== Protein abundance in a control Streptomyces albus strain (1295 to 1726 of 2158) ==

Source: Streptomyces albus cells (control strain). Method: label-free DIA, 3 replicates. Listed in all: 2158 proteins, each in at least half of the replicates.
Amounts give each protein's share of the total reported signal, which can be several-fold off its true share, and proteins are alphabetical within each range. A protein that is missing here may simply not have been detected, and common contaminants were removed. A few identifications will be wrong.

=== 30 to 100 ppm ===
Gene,Protein id,Name
acpS,D6B546,Holo-[acyl-carrier-protein] synthase
argG,D6B6P8,Argininosuccinate synthase
argH,D6B9E1,Argininosuccinate lyase
aroK,D6B967,Shikimate kinase
aroQ,D6AVS9,3-dehydroquinate dehydratase
bioA,D6B732,Adenosylmethionine-8-amino-7-oxononanoate aminotransferase
C0Q91_27210,D6BAB7,DUF742 domain-containing protein
C0Q92_30305,D6B4Q7,Daunorubicin resistance protein DrrA family ABC transporter ATP-binding protein
coaD,D6B8Z6,Phosphopantetheine adenylyltransferase
cobT,D6B9C1,Nicotinate-nucleotide--dimethylbenzimidazole phosphoribosyltransferase
cysC,D6AWK5,Adenylyl-sulfate kinase
egtD,D6B610,Histidine N-alpha-methyltransferase
era,D6B055,
fdhD,D6AZQ6,Sulfur carrier protein FdhD
fmt,D6B8D0,Methionyl-tRNA formyltransferase
gmk,D6B8E1,Guanylate kinase
gpsA,D6B8Y6,Glycerol-3-phosphate dehydrogenase
lspA,D6AWS8,Lipoprotein signal peptidase
moaC,D6B1S5,Cyclic pyranopterin monophosphate synthase
mqnA,D6B6D7,Chorismate dehydratase
mraY,D6AWU2,Phospho-N-acetylmuramoyl-pentapeptide-transferase
msrA,D6B4Z3,Peptide methionine sulfoxide reductase MsrA
nadD,D6B0A4,Probable nicotinate-nucleotide adenylyltransferase
nnrD,D6B545,ADP-dependent (S)-NAD(P)H-hydrate dehydratase
nrdR,D6BA88,Transcriptional repressor NrdR
nth,D6AX49,Endonuclease III
nusB,D6B8F2,Transcription antitermination protein NusB
panC,D6B7G7,Pantothenate synthetase
prmC,D6B6U3,Release factor glutamine methyltransferase
proB,D6B0B2,Glutamate 5-kinase
psuG,D6B641,Pseudouridine-5'-phosphate glycosidase
purK,D6B2Z6,N5-carboxyaminoimidazole ribonucleotide synthase
pyrD,D6B8E5,Dihydroorotate dehydrogenase (quinone)
rbsA,D6AZT0,Ribose import ATP-binding protein RbsA
rex,D6B6J5,Redox-sensing transcriptional repressor Rex
RimB,JBx_253555,
rnz,D6B074,Ribonuclease Z
rpmI,D6B9I5,50S ribosomal protein L35
rpoZ,D6B8E0,DNA-directed RNA polymerase subunit omega
rpsK,D6B563,30S ribosomal protein S11
rsmA,D6B2M0,Ribosomal RNA small subunit methyltransferase A
rsmH,D6AWU6,Ribosomal RNA small subunit methyltransferase H
ruvB,D6B988,Holliday junction ATP-dependent DNA helicase RuvB
secD,D6B986,Protein translocase subunit SecD
sepF,D6AWT4,Cell division protein SepF
SSHG_00019,D6B3S8,Predicted protein
SSHG_00032,D6B3U1,Short chain dehydrogenase
SSHG_00052,D6B3W1,Uncharacterized protein
SSHG_00055,D6B3W4,Phthiocerol/phthiodiolone dimycocerosyl transferase
SSHG_00086,D6B4Q5,
SSHG_00136,D6B4V5,Dehydrogenase
SSHG_00139,D6B4V8,Prolyl aminopeptidase
SSHG_00171,D6B4Z0,Integral membrane protein
SSHG_00272,D6B602,Histidine kinase
SSHG_00285,D6B615,Succinate dehydrogenase/fumarate reductase iron-sulfur subunit
SSHG_00296,D6B626,Dihydrofolate reductase
SSHG_00316,D6B646,Nikkomycin biosynthesis protein SanR
SSHG_00322,D6B652,Sigma factor
SSHG_00330,D6B660,Response regulator receiver modulated serine phosphatase
SSHG_00373,D6B717,Acetyltransferase
SSHG_00383,D6B727,Regulatory protein
SSHG_00428,D6B772,Uncharacterized protein
SSHG_00429,D6B773,Uncharacterized protein
SSHG_00439,D6B783,Methyltransferase type 12
SSHG_00454,D6B798,3-ketoacyl-(ACP) reductase
SSHG_00457,D6B7A1,HipA domain-containing protein
SSHG_00467,D6B825,GntR-family transcriptional regulator
SSHG_00468,D6B826,Pyridoxamine 5'-phosphate oxidase family protein
SSHG_00492,D6B850,CDP-diacylglycerol-glycerol-3-phosphate 3-phosphatidyl-transferase
SSHG_00506,D6B864,D-alanyl-D-alanine dipeptidase
SSHG_00509,D6B867,Uncharacterized protein
SSHG_00529,D6B887,Transmembrane efflux protein
SSHG_00541,D6B899,CbxX/CfqX family protein
SSHG_00554,D6B8B2,Uracyl permease
SSHG_00571,D6B8C9,RNA-binding Sun protein
SSHG_00615,D6B983,PpGpp synthetase
SSHG_00623,D6B991,Probable transcriptional regulatory protein SSHG_00623
SSHG_00628,D6B996,Lipid A biosynthesis lauroyl acyltransferase
SSHG_00631,D6B999,HIT family protein
SSHG_00639,D6B9A7,Zinc finger CGNR domain-containing protein
SSHG_00641,D6B9A9,Uncharacterized protein
SSHG_00657,D6B9C5,Lipoprotein
SSHG_00704,D6B9H2,Transcriptional regulator
SSHG_00705,D6B9H3,Integral membrane protein
SSHG_00713,D6B9I1,Two-component sensor
SSHG_00742,D6BAB3,Lipoprotein
SSHG_00744,D6BAB5,Cytochrome P450
SSHG_00745,D6BAB6,ATP/GTP-binding protein
SSHG_00780,D6BAF1,Glycerol-3-phosphate dehydrogenase
SSHG_00781,D6BAF2,Luciferase
SSHG_00786,D6BAF7,Mutase
SSHG_00789,D6BAG0,ATP/GTP-binding protein
SSHG_00799,D6BAH0,Transcriptional regulator
SSHG_00812,D6BAI3,Phosphotransferase
SSHG_00813,D6BAI4,Acyl-CoA dehydrogenase
SSHG_00814,D6BAI5,TetR-family transcriptional regulator
SSHG_00816,D6BAI7,Dehydrogenase
SSHG_00827,D6BAJ8,TetR-family transcriptional regulator
SSHG_00842,D6BAL3,Uncharacterized protein
SSHG_00849,D6BAM0,Cytidine deaminase
SSHG_00883,D6BBG1,Uncharacterized protein
SSHG_00892,D6BBH0,Pseudouridine synthase
SSHG_00907,D6BBI5,DNA repair protein RecN
SSHG_00911,D6BBI9,Hydrolase
SSHG_00918,D6BBJ6,Phospholipid-binding protein
SSHG_00923,D6BBK1,Uncharacterized protein
SSHG_00927,D6BBK5,Dehydrogenase
SSHG_00931,D6BBK9,3-phosphoserine phosphatase
SSHG_00936,D6BBL4,GntR-family transcriptional regulator
SSHG_00962,D6BBP0,Uncharacterized protein
SSHG_00963,D6BBP1,Enoyl-CoA hydratase/isomerase
SSHG_00968,D6BBP6,Secreted protein
SSHG_00980,D6AVM6,Amidohydrolase
SSHG_00990,D6AVN6,Aldehyde dehydrogenase
SSHG_00992,D6AVN8,Tellurium resistance protein TerZ
SSHG_00995,D6AVP1,Uncharacterized protein
SSHG_00996,D6AVP2,Large secreted protein
SSHG_01025,D6AVS1,Putative gluconeogenesis factor
SSHG_01040,D6AVT6,Methylated-DNA--protein-cysteine methyltransferase
SSHG_01045,D6AVU1,DUF1772 domain-containing protein
SSHG_01069,D6AVW5,Branched chain amino acid transport permease
SSHG_01131,D6AWS7,Pseudouridine synthase
SSHG_01136,D6AWT2,Cell wall synthesis protein Wag31
SSHG_01139,D6AWT5,Pyridoxal phosphate homeostasis protein
SSHG_01155,D6AWV1,DUF3040 domain-containing protein
SSHG_01162,D6AWV8,Methylenetetrahydrofolate reductase
SSHG_01164,D6AWW0,Transcriptional regulatory protein
SSHG_01185,D6AWY1,Ion transporting ATPase
SSHG_01223,D6AX19,Cation/multidrug efflux protein
SSHG_01239,D6AXU8,GntR-family transcriptional regulator
SSHG_01247,D6AXV6,NAD dependent epimerase/dehydratase family
SSHG_01262,D6AXX1,Uncharacterized protein
SSHG_01268,D6AXX7,Precorrin-3B C17-methyltransferase
SSHG_01274,D6AXY3,Arginine/ornithine transport system ATPase
SSHG_01283,D6AXZ2,Reductase
SSHG_01291,D6AY00,Alpha-glucosidase
SSHG_01295,D6AY04,MalR repressor protein
SSHG_01325,D6AY34,Binding-protein-dependent transport lipoprotein
SSHG_01326,D6AY35,FecCD-family membrane transporter
SSHG_01340,D6AY49,Phenazine biosynthesis protein PhzF family
SSHG_01341,D6AY50,Uncharacterized protein
SSHG_01365,D6AYY0,Transmembrane transporter
SSHG_01390,D6AZ05,Predicted protein
SSHG_01406,D6AZ21,Uncharacterized protein
SSHG_01434,D6AZ49,Beta-glucosidase
SSHG_01436,D6AZ51,Integral membrane protein
SSHG_01437,D6AZ52,Organic hydroperoxide resistance protein
SSHG_01453,D6AZ68,Dehydrogenase
SSHG_01469,D6AZ84,Secreted protein
SSHG_01509,D6B036,Histone protein
SSHG_01526,D6B053,Metalloprotease
SSHG_01531,D6B058,Uncharacterized protein
SSHG_01550,D6B077,Ribosomal RNA small subunit methyltransferase E
SSHG_01563,D6B090,YceI family protein
SSHG_01588,D6B0B5,Phosphatidylglycerophosphate synthase
SSHG_01624,D6B155,Pyridoxal-dependent decarboxylase
SSHG_01655,D6B186,Secreted protein
SSHG_01669,D6B1A0,ABC transporter ATP-binding protein
SSHG_01686,D6B1B7,Predicted protein
SSHG_01710,D6B1E1,Secreted tripeptidyl aminopeptidase
SSHG_01713,D6B1E4,Acetolactate synthase
SSHG_01723,D6B1F4,Transcriptional regulator
SSHG_01732,D6B1G3,Uncharacterized protein
SSHG_01737,D6B1G8,Predicted protein
SSHG_01792,D6B2D3,Polyphosphate glucokinase
SSHG_01807,D6B2E8,DUF402 domain-containing protein
SSHG_01820,D6B2G1,Integral membrane protein
SSHG_01829,D6B2H0,Oxidoreductase
SSHG_01832,D6B2H3,TetR-family transcriptional regulator
SSHG_01845,D6B2I6,Uncharacterized protein
SSHG_01847,D6B2I8,Uncharacterized protein
SSHG_01848,D6B2I9,
SSHG_01849,D6B2J0,Uncharacterized protein
SSHG_01853,D6B2J4,RES domain-containing protein
SSHG_01865,D6B2K6,D-amino acid deaminase
SSHG_01869,D6B2L0,Aspartate aminotransferase
SSHG_01876,D6B2L7,Uncharacterized protein
SSHG_01881,D6B302,Aminoglycoside phosphotransferase
SSHG_01909,D6B330,Adenylate cyclase
SSHG_01921,D6B342,Uncharacterized protein
SSHG_01922,D6B343,Purine nucleoside phosphorylase
SSHG_01924,D6B345,Integral membrane protein
SSHG_01928,D6B349,Aldehyde dehydrogenase
SSHG_01956,D6B377,Cytidine deaminase
SSHG_01957,D6B378,Sugar ABC transporter integral membrane protein
SSHG_01985,D6B3A6,Phosphoribosylglycinamide synthetase
SSHG_02021,D6B401,Uncharacterized protein
SSHG_02046,D6B426,VCBS repeat-containing protein
SSHG_02065,D6B445,Integral membrane protein
SSHG_02079,D6B459,Bifunctional deaminase-reductase domain-containing protein
SSHG_02080,D6B460,ATP-dependent DNA helicase
SSHG_02082,D6B462,Uncharacterized protein
SSHG_02114,D6B494,Succinic semialdehyde dehydrogenase
SSHG_02117,D6B497,PknB-group protein kinase
SSHG_02119,D6B499,PknB-group protein kinase
SSHG_02131,D6B4B1,
SSHG_02134,D6B4B4,Dehydrogenase
SSHG_02145,D6B528,Acetyltransferase
SSHG_02245,D6B5C8,NADH dehydrogenase subunit NuoL2
SSHG_02275,D6B670,Predicted protein
SSHG_02286,D6B681,Helicase
SSHG_02310,D6B6A5,Predicted protein
SSHG_02316,D6B6B1,Integral membrane protein
SSHG_02371,D6B6G6,Secreted protein
SSHG_02384,D6B6H9,Uncharacterized protein
SSHG_02403,D6B6J8,ECF sigma factor
SSHG_02406,D6B6K1,Acyltransferase
SSHG_02462,D6B7G6,L-aspartate oxidase
SSHG_02465,D6B7G9,L-allo-threonine aldolase
SSHG_02475,D6B7H9,Goadsporin biosynthetic protein
SSHG_02495,D6B7J9,Predicted protein
SSHG_02498,D6B7K2,Amino acid ABC transporter amino acid-binding protein
SSHG_02518,D6B7M2,Transcriptional regulator
SSHG_02577,D6B8J2,Esterase
SSHG_02578,D6B8J3,Monooxygenase
SSHG_02606,D6B8M1,Uncharacterized protein
SSHG_02610,D6B8M5,Secreted protein
SSHG_02631,D6B8P6,Uncharacterized protein
SSHG_02650,D6B8R5,
SSHG_02687,D6B9K2,Uncharacterized protein
SSHG_02701,D6B9L6,Uncharacterized protein
SSHG_02720,D6B9N5,Cytochrome P450
SSHG_02741,D6B9Q6,Aminotransferase
SSHG_02787,D6B9V2,Iron-vibriobactin/enterobactin uptake porter
SSHG_02866,D6BAT4,NHL repeat containing protein
SSHG_02888,D6BAV6,Branched-chain alpha-keto acid dehydrogenase subunit E2
SSHG_02890,D6BAV8,E1-alpha branched-chain alpha keto acid dehydrogenase
SSHG_02892,D6BAW0,TetR-family transcriptional regulator
SSHG_02902,D6BAX0,Forkhead-associated protein
SSHG_02903,D6BAX1,Secreted protein
SSHG_02916,D6BAY4,Regulatory protein
SSHG_02946,D6BBR9,Partitioning or sporulation protein
SSHG_03002,D6BBX5,IclR-family transcriptional regulator
SSHG_03019,D6BBZ2,ABC transporter ATP-binding protein
SSHG_03046,D6BC19,Predicted protein
SSHG_03047,D6BC20,Periplasmic sensor hybrid histidine kinase
SSHG_03069,D6AW04,Uncharacterized protein
SSHG_03072,D6AW07,Oxidoreductase
SSHG_03090,D6AW25,Integral membrane protein
SSHG_03110,D6AW45,ATP-dependent helicase
SSHG_03131,D6AW66,TetR-family transcriptional regulator
SSHG_03133,D6AW68,Magnesium or manganese-dependent protein phosphatase
SSHG_03135,D6AW70,MarR-family transcriptional regulator
SSHG_03144,D6AW79,Integral membrane protein
SSHG_03183,D6AWB8,PknB-group protein kinase
SSHG_03186,D6AWC1,Uncharacterized protein
SSHG_03188,D6AX31,DUF1707 domain-containing protein
SSHG_03196,D6AX39,
SSHG_03199,D6AX42,Ion-transporting ATPase
SSHG_03202,D6AX45,LysR family transcriptional regulator
SSHG_03210,D6AX53,Hydrolase
SSHG_03230,D6AX73,Uncharacterized protein
SSHG_03246,D6AX89,Uncharacterized protein
SSHG_03261,D6AXA4,Histidine triad protein
SSHG_03263,D6AXA6,Peptidase S9
SSHG_03284,D6AXC7,Acetyltransferase
SSHG_03286,D6AXC9,Transposase
SSHG_03314,D6AXF7,Uncharacterized protein
SSHG_03333,D6AY88,Predicted protein
SSHG_03370,D6AYC5,Uncharacterized protein
SSHG_03372,D6AYC7,tRNA/rRNA methyltransferase
SSHG_03373,D6AYC8,Integral membrane protein
SSHG_03385,D6AYE0,Uncharacterized protein
SSHG_03512,D6AZH1,Tagatose-bisphosphate aldolase
SSHG_03517,D6AZH6,Sugar kinase
SSHG_03524,D6AZI3,Trehalose 6-phosphate phosphatase
SSHG_03528,D6AZI7,Uncharacterized protein
SSHG_03536,D6AZJ5,Oxidoreductase
SSHG_03553,D6AZL2,Uncharacterized protein
SSHG_03556,D6AZL5,Beta-lactamase
SSHG_03577,D6AZN6,Uncharacterized protein
SSHG_03579,D6AZN8,ATP/GTP-binding protein
SSHG_03586,D6B0F1,Iron-vibriobactin/enterobactin uptake porter
SSHG_03632,D6B0J7,ATP/GTP binding protein
SSHG_03642,D6B0K7,Uncharacterized protein
SSHG_03674,D6B0N9,Calcium binding protein
SSHG_03686,D6B0Q1,PknB-group protein kinase
SSHG_03695,D6B0R0,Siderophore-interacting protein
SSHG_03699,D6B0R4,"7,8-didemethyl-8-hydroxy-5-deazariboflavin synthase"
SSHG_03717,D6B1I5,Predicted protein
SSHG_03721,D6B1I9,Predicted protein
SSHG_03723,D6B1J1,Cold-shock DNA-binding protein family
SSHG_03757,D6B1M5,Predicted protein
SSHG_03777,D6B1P5,Beta-ketoadipyl CoA thiolase
SSHG_03820,D6B1T8,Exodeoxyribonuclease
SSHG_03821,D6B1T9,MerR-family transcriptional regulator
SSHG_03832,D6B1V0,Uncharacterized protein
SSHG_03838,D6B1V6,Predicted protein
SSHG_03878,D6B2Q2,Uncharacterized protein
SSHG_03882,D6B2Q6,Oxidoreductase
SSHG_03902,D6B2S6,Transport permease protein
SSHG_03909,D6B2T3,
SSHG_03921,D6B2U5,PknB-group protein kinase
SSHG_03960,D6B2Y4,Cationic amino acid transporter
SSHG_03966,D6B2Z0,Anti-sigma factor antagonist
SSHG_03967,D6B2Z1,Regulator protein containing histidine kinase domain
SSHG_04020,D6B3H6,Mannose-6-phosphate isomerase
SSHG_04032,D6B3I8,Integral membrane protein
SSHG_04104,D6B4C2,Transcriptional regulator
SSHG_04106,D6B4C4,DinB family protein
SSHG_04139,D6B4F7,Uncharacterized protein
SSHG_04146,D6B4G4,MBL fold metallo-hydrolase
SSHG_04151,D6B4G9,Secreted protein
SSHG_04155,D6B4H3,Uncharacterized protein
SSHG_04164,D6B4I2,Membrane protein
SSHG_04174,D6B4J2,Uncharacterized protein
SSHG_04177,D6B4J5,Oxidoreductase
SSHG_04249,D6B5H3,Acetyltransferase
SSHG_04255,D6B5H9,Dipeptidase
SSHG_04262,D6B5I6,DNA-3-methyladenine glycosylase I
SSHG_04273,D6B5J7,Iron-sulfur cluster carrier protein
SSHG_04277,D6B5K1,Pyridoxamine 5'-phosphate oxidase family protein
SSHG_04293,D6B5L7,Hydrolase
SSHG_04303,D6B5M7,Integral membrane protein
SSHG_04307,D6B5N1,Peptidase
SSHG_04308,D6B5N2,Hydrolase
SSHG_04317,D6B5P1,Uncharacterized protein
SSHG_04339,D6B5R3,RNA polymerase sigma factor
SSHG_04343,D6B5R7,Lyase
SSHG_04351,D6B5S5,Sugar ABC transporter solute-binding protein
SSHG_04357,D6B5T1,Two-component system sensor kinase
SSHG_04361,D6B5T5,RNA polymerase sigma factor
SSHG_04381,D6B6M1,Uncharacterized protein
SSHG_04393,D6B6N3,Uncharacterized protein
SSHG_04395,D6B6N5,Uncharacterized protein
SSHG_04413,D6B6Q3,Lysozyme
SSHG_04419,D6B6Q9,ATP/GTP-binding protein
SSHG_04432,D6B6S2,Alpha/beta hydrolase fold-domain-containing protein
SSHG_04476,D6B6W6,Uncharacterized protein
SSHG_04483,D6B6X3,ABC transporter ATP-binding subunit
SSHG_04486,D6B6X6,Cellulose-binding protein
SSHG_04488,D6B6X8,Methylmalonyl-CoA epimerase
SSHG_04491,D6B6Y1,Lipoprotein
SSHG_04498,D6B7P9,Uncharacterized protein
SSHG_04500,D6B7Q1,Uncharacterized protein
SSHG_04510,D6B7R1,Isobutyryl-CoA mutase
SSHG_04532,D6B7T3,Glycosidase
SSHG_04548,D6B7U9,Regulatory protein
SSHG_04550,D6B7V1,Glycosyl hydrolase
SSHG_04556,D6B7V7,Nitrilase/cyanide hydratase and apolipoprotein N-acyltransferase
SSHG_04573,D6B7X4,Enhanced serine sensitivity protein SseB
SSHG_04577,D6B7X8,Binding-protein-dependent transport system inner membrane component
SSHG_04581,D6B7Y2,Zinc D-Ala-D-Ala carboxypeptidase
SSHG_04619,D6B820,Proline dehydrogenase
SSHG_04629,D6B8U4,Uncharacterized protein
SSHG_04643,D6B8V8,Predicted protein
SSHG_04646,D6B8W1,YceI family protein
SSHG_04652,D6B8W7,Uncharacterized protein
SSHG_04660,D6B8X5,5-carboxymethyl-2-hydroxymuconate delta-isomerase
SSHG_04670,D6B8Y5,1-acylglycerol-3-phosphate O-acyltransferase
SSHG_04674,D6B8Y9,Uncharacterized protein
SSHG_04683,D6B8Z8,DUF177 domain-containing protein
SSHG_04705,D6B920,UPF0109 protein SSHG_04705
SSHG_04711,D6B926,Uncharacterized protein
SSHG_04756,D6B9X7,Metalloprotease
SSHG_04764,D6B9Y5,Uncharacterized protein
SSHG_04772,D6B9Z3,Uncharacterized protein
SSHG_04789,D6BA10,Protease
SSHG_04826,D6BA47,ATP-dependent DNA helicase
SSHG_04850,D6BA71,Predicted protein
SSHG_04859,D6BA80,Secreted protein
SSHG_04865,D6BA86,ATP-dependent helicase
SSHG_04874,D6BB04,Hydrolase
SSHG_04882,D6BB12,DNA hydrolase with mutT domain-containing protein
SSHG_04883,D6BB13,Sporulation transcription factor
SSHG_04893,D6BB23,LacI family transcription regulator
SSHG_04897,D6BB27,Alpha-glucosidase
SSHG_04913,D6BB43,DNA-binding protein
SSHG_04933,D6BB63,Uncharacterized protein
SSHG_04941,D6BB71,NikQ protein
SSHG_04964,D6BB94,Branched-chain amino acid ABC transporter permease
SSHG_05028,D6BC65,ABC-type sugar transport system
SSHG_05053,D6BC90,Uncharacterized protein
SSHG_05070,D6BCA7,Predicted protein
SSHG_05075,D6BCB2,Uncharacterized protein
SSHG_05082,D6BCB9,LuxR family two-component system response regulator
SSHG_05089,D6BCC6,Transcriptional regulator
SSHG_05110,D6BCE7,Predicted protein
SSHG_05113,D6BCF0,
SSHG_05114,D6BCF1,
SSHG_05130,D6AWC5,Ricin B lectin
SSHG_05135,D6AWD0,Crispr-associated protein
SSHG_05138,D6AWD3,UDP-N-acetylglucosamine transferase
SSHG_05162,D6AWF7,Two-component system response regulator
SSHG_05175,D6AWH0,Uncharacterized protein
SSHG_05178,D6AWH3,Transferase
SSHG_05180,D6AWH5,5-amino-6-(5-phosphoribosylamino)uracil reductase
SSHG_05195,D6AWJ0,Aminoglycoside phosphotransferase
SSHG_05218,D6AWL3,Alcohol dehydrogenase
SSHG_05293,D6AXK1,Hydroxydechloroatrazine ethylaminohydrolase
SSHG_05299,D6AXK7,Uncharacterized protein
SSHG_05312,D6AXM0,HipA-like kinase domain-containing protein
SSHG_05345,D6AXQ3,Predicted protein
SSHG_05349,D6AXQ7,Acyl-CoA dehydrogenase domain-containing protein
SSHG_05351,D6AXQ9,Uncharacterized protein
SSHG_05354,D6AXR2,"dTDP-4-keto-6-deoxyhexose 3,5-epimerase"
SSHG_05359,D6AXR7,IclR-family transcriptional regulator
SSHG_05419,D6AYN8,MBL fold metallo-hydrolase
SSHG_05440,D6AYQ9,
SSHG_05441,D6AYR0,Gamma-glutamyltranspeptidase
SSHG_05443,D6AYR2,DNA polymerase beta domain-containing protein region
SSHG_05469,D6AYT8,TetR-family transcriptional regulator
SSHG_05477,D6AYU6,Secreted peptidase
SSHG_05496,D6AYW5,Methyltransferase-UbiE family
SSHG_05519,D6AZQ0,Uncharacterized protein
SSHG_05540,D6AZS1,Hydrolase TatD
SSHG_05542,D6AZS3,Uncharacterized protein
SSHG_05625,D6B006,Acetyl-CoA acetyltransferase
SSHG_05629,D6B010,D-amino acid oxidase
SSHG_05638,D6B019,Transcriptional accessory protein
SSHG_05642,D6B0T2,Enoyl coA hydratase
SSHG_05648,D6B0T8,Glycerol 1-phosphate dehydrogenase
SSHG_05651,D6B0U1,Transport permease protein
SSHG_05652,D6B0U2,ABC transporter ATP-binding component
SSHG_05666,D6B0V6,Membrane protein
SSHG_05672,D6B0W2,Lysophospholipase L2
SSHG_05677,D6B0W7,Transketolase A subunit
SSHG_05701,D6B0Z1,Acetyl-CoA acetyltransferase
SSHG_05742,D6B132,ABC transporter transmembrane subunit
SSHG_05763,D6B1W5,Methylmalonate-semialdehyde dehydrogenase
SSHG_05804,D6B206,Secreted protein
SSHG_05805,D6B207,Uncharacterized protein
SSHG_05825,D6B227,Uncharacterized protein
SSHG_05848,D6B250,Cysteine synthase/cystathionine beta-synthase family
SSHG_05851,D6B253,Sporulation protein K-like protein
thiG,D6AWW4,Thiazole synthase
thrB,D6B6T5,Homoserine kinase
trpS,D6B7C6,Tryptophan--tRNA ligase
ung,D6B208,Uracil-DNA glycosylase
uppP,D6B785,Undecaprenyl-diphosphatase
uvrC,D6AVS3,UvrABC system protein C
xseB,D6B2D7,Exodeoxyribonuclease 7 small subunit